# Setd7, Histone-lysine N-methyltransferase SETD7 in Rattus norvegicus

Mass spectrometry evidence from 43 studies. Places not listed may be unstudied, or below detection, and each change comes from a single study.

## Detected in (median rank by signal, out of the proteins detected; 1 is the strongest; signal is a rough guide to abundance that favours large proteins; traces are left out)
* cerebellum molecular layer; no. 660 of 5100 (1 study)
* cerebellar white matter; no. 690 of 4900 (1 study)
* cerebrospinal fluid; no. 510 of 990 (1 study)
* visual cortex; no. 760 of 1900 (1 study)
* spinal cord; no. 1600 of 6700 (2 studies)
* skeletal muscle; no. 1200 of 3400 (1 study)
* nucleus accumbens; no. 1600 of 5900 (2 studies, 1400 to 1900)
* hippocampus; no. 1500 of 4600 (8 studies, middle half 1300 to 1800)
* prostate; no. 1400 of 3900 (1 study)
* medial amygdala; no. 1600 of 4500 (1 study)
* medial prefrontal cortex; no. 1800 of 4500 (1 study)
* PC12 cells; no. 1700 of 3900 (1 study)
* trigeminal ganglion; no. 2000 of 4800 (1 study)
* brain; no. 1800 of 3600 (4 studies, 990 to 1900)
* neocortex; no. 1800 of 3300 (1 study)
* right atrium; no. 2400 of 5700 (1 study)
* left atrium; no. 2400 of 5600 (1 study)
* frontal cortex; no. 2500 of 5800 (2 studies, 2100 to 2800)
* INS-1 cells; no. 2500 of 5000 (1 study)
* cultured neuronal cells; no. 2800 of 6300 (1 study)
* NR8383 cells; no. 2800 of 6000 (1 study)
* heart; no. 2900 of 6400 (3 studies, 2300 to 4300)
* bone marrow mesenchymal stromal cells; no. 3200 of 7300 (1 study)
* lung; no. 3300 of 7600 (2 studies, 2600 to 4000)
* cardiomyocytes; no. 2700 of 4700 (2 studies, 2300 to 3200)
* submandibular gland; no. 2700 of 4700 (1 study)
* neurointermediate lobe of pituitary; no. 3600 of 7400 (2 studies, 2300 to 4900)
* INS-1E cells; no. 4900 of 10000 (1 study)
* kidney; no. 3800 of 6200 (2 studies, 3500 to 4200)
* primitive heart tube; no. 4500 of 7100 (1 study)
* heart primordium; no. 5000 of 7200 (1 study)

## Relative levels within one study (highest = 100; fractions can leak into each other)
* left atrium 100, right atrium 97, left ventricle 28, right ventricle 22
* skeletal muscle 100, lung 34, kidney 20, testis 10
* tumor cell spheroids 100, angiotumoroids 60, microvascular fragment spheroids 33
* fractions of INS-1E cells: cytoplasm 100, whole 30, nucleus 6, membranes 3

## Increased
* angiotumoroids of primary rat breast tumor cells co-cultured with adipose-derived microvascular fragments in low-attachment culture vs spheroids of rat adipose-derived microvascular fragments grown in low-attachment culture | angiotumoroid (tumor cells plus microvascular fragments) vs microvascular fragment spheroid | 1.8× (n=4)
* membrane-enriched fraction of rat L6 myoblast cell line differentiated into myotubes | 3 days of differentiation vs undifferentiated myoblasts | 2.6× (n=3)
* membrane-enriched fraction of rat L6 myoblast cell line differentiated into myotubes | 7-day myotubes vs undifferentiated myoblasts | 3.9× (n=3)

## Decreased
* angiotumoroids of primary rat breast tumor cells co-cultured with adipose-derived microvascular fragments in low-attachment culture vs spheroids of primary rat breast tumor cells grown in low-attachment culture | angiotumoroid (tumor cells plus microvascular fragments) vs tumor cell spheroid | 1.7× (n=4)

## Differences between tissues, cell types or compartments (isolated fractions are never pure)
* Rattus norvegicus INS-1E cells | cytoplasm vs total lysate | 2.6× higher (n=3)
* Rattus norvegicus INS-1E cells | membrane fraction vs total lysate | 11× lower (n=3)
* Rattus norvegicus INS-1E cells | nucleus vs total lysate | 5.6× lower (n=3)
* heart tissue of rats | left atrium vs left ventricle | 3.6× higher (n=3)
* Rattus norvegicus | lung vs kidney | 1.6× higher (n=4)
* heart tissue of rats | right atrium vs right ventricle | 4.4× higher (n=3)
* Rattus norvegicus | leg muscle vs kidney | 5.3× higher (n=4)